CYP705A1 – Cytochrome P450 705A1, Arabidopsis thaliana

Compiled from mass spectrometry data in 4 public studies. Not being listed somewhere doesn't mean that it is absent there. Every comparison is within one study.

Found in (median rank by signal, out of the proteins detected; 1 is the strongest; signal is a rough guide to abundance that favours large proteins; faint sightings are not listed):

  root — #3000 of 7300 (2 studies, 1900 to 4100)

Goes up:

  nitrogen starvation vs control with nitrogen, in atg5 knockout [Arabidopsis thaliana plants]: quantified only in atg5 N starvation (n=4)

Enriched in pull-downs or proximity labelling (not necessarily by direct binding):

  CASP1-TurboID vs cytosolic TurboID [streptavidin pull-downs from roots of Arabidopsis thaliana seedlings fed biotin]: 9.7-fold (n=3)
  CASP1-TurboID vs plasma membrane TurboID (SYP122) [streptavidin pull-downs from roots of Arabidopsis thaliana seedlings fed biotin]: quantified only in CASP1-TurboID (n=3)